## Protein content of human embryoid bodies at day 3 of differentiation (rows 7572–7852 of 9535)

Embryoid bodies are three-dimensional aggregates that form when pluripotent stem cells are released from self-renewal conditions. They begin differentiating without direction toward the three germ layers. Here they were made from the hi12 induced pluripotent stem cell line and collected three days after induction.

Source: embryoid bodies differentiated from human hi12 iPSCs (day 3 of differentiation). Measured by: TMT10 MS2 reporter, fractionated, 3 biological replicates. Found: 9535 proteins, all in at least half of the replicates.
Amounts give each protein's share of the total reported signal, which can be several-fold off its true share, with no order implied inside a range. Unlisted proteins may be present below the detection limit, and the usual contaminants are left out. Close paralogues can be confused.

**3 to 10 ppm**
- ABCA1 [O95477]
- ABCB4 [P21439]
- ACBD7 [Q8N6N7]
- ACTR3B [Q9P1U1]
- ADA2 [Q9NZK5]
- AGFG2 [O95081]
- AKAP7 [Q9P0M2]
- AKNA [Q7Z591]
- ALKBH7 [Q9BT30]
- ANAPC11 [Q9NYG5]
- ANKHD1-EIF4EBP3 [H7C0V5]
- ANKRD13A [Q8IZ07]
- ARG1 [P05089]
- ARV1 [Q9H2C2]
- ASB1 [Q9Y576]
- ASTE1 [Q2TB18]
- ASTN2 [O75129]
- ATP2B2 [Q01814]
- ATP7B [P35670]
- ATP8A1 [Q9Y2Q0]
- B4GALT3 [O60512]
- BAHD1 [Q8TBE0]
- C1orf174 [Q8IYL3]
- C4orf54 [D6RIA3]
- CACFD1 [Q9UGQ2]
- CCDC106 [Q9BWC9]
- CCHCR1 [Q8TD31]
- CD58 [P19256]
- CDAN1 [Q8IWY9]
- CDC42EP3 [Q9UKI2]
- CEBPB [P17676]
- CEP104 [O60308]
- CEP128 [Q6ZU80]
- CEP44 [Q9C0F1]
- CEP68 [Q76N32]
- CEP89 [Q96ST8]
- CFAP410 [O43822]
- CFAP97 [Q9P2B7]
- CHMP4A [Q9BY43]
- CLDN12 [P56749]
- CLK4 [Q9HAZ1]
- CLN6 [Q9NWW5]
- CLSTN3 [Q9BQT9]
- CMC1 [Q7Z7K0]
- COL16A1 [Q07092]
- COL22A1 [Q8NFW1]
- CPNE8 [Q86YQ8]
- CRADD [P78560]
- CRAMP1 [Q96RY5]
- CRIP1 [P50238]
- CRIPT [Q9P021]
- CRISPLD1 [Q9H336]
- CUL9 [Q8IWT3]
- CYB561 [P49447]
- CYRIA [Q9H0Q0]
- CYSTM1 [Q9H1C7]
- DCAF17 [Q5H9S7]
- DCAF6 [Q58WW2]
- DEF8 [Q6ZN54]
- DEPDC1 [Q5TB30]
- DMTF1 [Q9Y222]
- DNLZ [Q5SXM8]
- DONSON [Q9NYP3]
- DRAXIN [Q8NBI3]
- EFHD1 [Q9BUP0]
- ENPEP [Q07075]
- EPHX3 [Q9H6B9]
- ERCC1 [P07992]
- EVI5 [O60447]
- EVI5L [Q96CN4]
- EVL [Q9UI08]
- EXT1 [Q16394]
- FAM210B [Q96KR6]
- FAT3 [Q8TDW7]
- FBRS [Q9HAH7]
- FBXW4 [P57775]
- FEZ1 [Q99689]
- FHIP2B [Q86V87]
- FILIP1 [Q7Z7B0]
- FOXN3 [O00409]
- FOXO3 [O43524]
- FOXP1 [Q9H334]
- FXYD7 [P58549]
- FZD5 [Q13467]
- GABARAPL1 [Q9H0R8]
- GAS7 [O60861]
- GCHFR [P30047]
- GCNT1 [Q02742]
- GDPD2 [Q9HCC8]
- GEMIN8 [Q9NWZ8]
- GLI3 [P10071]
- GNB5 [O14775]
- GNG7 [O60262]
- GNPDA2 [Q8TDQ7]
- GPATCH11 [Q8N954]
- GPN2 [Q9H9Y4]
- GRB14 [Q14449]
- GRK3 [P35626]
- H1-6 [P22492]
- H7C0C1 (ATP synthase peripheral stalk subunit OSCP, mitochondrial)
- HDAC10 [Q969S8]
- HGFAC [Q04756]
- HRAS [P01112]
- HSPB8 [Q9UJY1]
- HYPK [Q9NX55]
- ICAM3 [P32942]
- IKZF5 [Q9H5V7]
- IP6K2 [Q9UHH9]
- ITFG1 [Q8TB96]
- JCAD [Q9P266]
- KAZN [Q674X7]
- KCTD6 [Q8NC69]
- KDM1B [Q8NB78]
- KDM4C [Q9H3R0]
- KIAA1755 [Q5JYT7]
- KLC3 [Q6P597]
- KLHDC3 [Q9BQ90]
- KLHL15 [Q96M94]
- KLHL20 [Q9Y2M5]
- KMT5C [Q86Y97]
- KPNA5 [O15131]
- KXD1 [Q9BQD3]
- LAMTOR3 [Q9UHA4]
- LEPROTL1 [O95214]
- LMBRD2 [Q68DH5]
- LRCH2 [Q5VUJ6]
- LRRC45 [Q96CN5]
- LRRCC1 [Q9C099]
- LYZ [P61626]
- MAP3K5 [Q99683]
- MAPDA [Q6DHV7]
- MAPK1IP1L [Q8NDC0]
- MAPKBP1 [O60336]
- MAX [P61244]
- MCF2 [P10911]
- MCRIP2 [Q9BUT9]
- MED12L [Q86YW9]
- METTL6 [Q8TCB7]
- MICALL2 [Q8IY33]
- MIER2 [Q8N344]
- MKNK2 [Q9HBH9]
- MOCOS [Q96EN8]
- MOSPD1 [Q9UJG1]
- MPDU1 [O75352]
- MT1H [P80294]
- MTMR8 [Q96EF0]
- MYC [P01106]
- MYCN [P04198]
- MYORG [Q6NSJ0]
- MZT2B [Q6NZ67]
- N4BP2L2 [Q92802]
- NAGPA [Q9UK23]
- NANP [Q8TBE9]
- NCOA6 [Q14686]
- NDUFAF5 [Q5TEU4]
- NFASC [O94856]
- NKIRAS1 [Q9NYS0]
- NLGN2 [Q8NFZ4]
- NOL4L [Q96MY1]
- NPEPL1 [Q8NDH3]
- ORAI1 [Q96D31]
- OTUD5 [Q96G74]
- OXSM [Q9NWU1]
- P4HTM [Q9NXG6]
- PACC1 [Q9H813]
- PADI2 [Q9Y2J8]
- PARPBP [Q9NWS1]
- PBX1 [P40424]
- PCDHB5/PCDHB13 [Q9Y5E4]
- PDE7A [Q13946]
- PDLIM3 [Q53GG5]
- PGK2 [P07205]
- PHF1 [O43189]
- PIGN [O95427]
- PKNOX1 [P55347]
- PLEK2 [Q9NYT0]
- PLEKHB2 [Q96CS7]
- PLPP6 [Q8IY26]
- POM121 [Q96HA1]
- PPP1R13B [Q96KQ4]
- PPP1R3B [Q86XI6]
- PPP1R3D [O95685]
- PPP4R4 [Q6NUP7]
- PRDM11 [A0A087WWZ6]
- PROCR [Q9UNN8]
- PTPRU [Q92729]
- R3HCC1 [Q9Y3T6]
- RAC3 [P60763]
- RAD9A [Q99638]
- RALB [P11234]
- RARG [P13631]
- RASAL1 [O95294]
- RASSF3 [Q86WH2]
- RMDN2 [Q96LZ7]
- RND3 [P61587]
- RNF115 [Q9Y4L5]
- RNF170 [Q96K19]
- RPGRIP1L [Q68CZ1]
- RPP25 [Q9BUL9]
- RPS6KA6 [Q9UK32]
- RTEL1 [Q9NZ71]
- RTL8A/RTL8C/RTL8B [Q9BWD3]
- RWDD2A [Q9UIY3]
- S100A4 [P26447]
- SCNM1 [Q9BWG6]
- SECISBP2L [Q93073]
- SEPSECS [Q9HD40]
- SESN1 [Q9Y6P5]
- SGCB [Q16585]
- SGMS1 [Q86VZ5]
- SHF [H0YLW6]
- SIAE [Q9HAT2]
- SIRPA [P78324]
- SKI [P12755]
- SLC16A2 [P36021]
- SLC29A3 [Q9BZD2]
- SLC35A1 [P78382]
- SLC35E3 [Q7Z769]
- SLC8A2 [Q9UPR5]
- SLC9A7 [Q96T83]
- SMIM12 [Q96EX1]
- SMIM26 [A0A096LP01]
- SNRK [Q9NRH2]
- SNRNP35 [Q16560]
- SPEG [Q15772]
- SPHK2 [Q9NRA0]
- SSX2IP [Q9Y2D8]
- STC2 [O76061]
- STOX2 [Q9P2F5]
- STX16 [O14662]
- SYDE1 [Q6ZW31]
- SYNE1 [Q8NF91]
- SYTL2 [Q9HCH5]
- TANGO2 [Q6ICL3]
- TBC1D20 [Q96BZ9]
- TEC [P42680]
- TENT5B [Q96A09]
- THAP1 [Q9NVV9]
- TIMM10B [Q9Y5J6]
- TIMP3 [P35625]
- TMCO6 [Q96DC7]
- TMEM102 [Q8N9M5]
- TMEM127 [O75204]
- TMEM135 [Q86UB9]
- TMEM168 [Q9H0V1]
- TMEM179B [Q7Z7N9]
- TMEM50A [O95807]
- TMEM59 [Q9BXS4]
- TMEM9B [Q9NQ34]
- TMPRSS11E [Q9UL52]
- TMUB2 [Q71RG4]
- TNFAIP2 [Q03169]
- TNFRSF21 [O75509]
- TNS1 [Q9HBL0]
- TOM1L2 [Q6ZVM7]
- TOR2A [Q5JU69]
- TRAIP [Q9BWF2]
- TRIM44 [Q96DX7]
- TRMU [O75648]
- TRPM4 [Q8TD43]
- TTC31 [Q49AM3]
- TTPAL [Q9BTX7]
- ULBP3/ULBP1 [Q9BZM4]
- UQCC3 [Q6UW78]
- USP27X [A6NNY8]
- USP40 [Q9NVE5]
- UTF1 [Q5T230]
- WIPI1 [Q5MNZ9]
- ZBED4 [O75132]
- ZBTB7A [O95365]
- ZDHHC18 [Q9NUE0]
- ZNF202 [O95125]
- ZNF302 [Q9NR11]
- ZNF316 [A6NFI3]
- ZNF320 [A2RRD8]
- ZNF417 [Q8TAU3]
- ZNF516 [Q92618]
- ZNF654 [Q8IZM8]
- ZNF69 [Q9UC07]
- ZNF765 [Q7L2R6]
- ZSCAN31 [Q96LW9]